Title: ifi30 – Gamma-interferon-inducible lysosomal thiol reductase, Danio rerio [Q5XJN2]

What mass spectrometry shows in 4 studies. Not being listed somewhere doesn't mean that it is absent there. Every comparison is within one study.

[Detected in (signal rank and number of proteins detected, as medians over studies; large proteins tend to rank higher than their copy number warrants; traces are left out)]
- embryo  #1600 of 5700 (2 studies, 920 to 2300)
- larval trunk  #3700 of 6800 (1 study)
- sperm  #3200 of 4700 (1 study)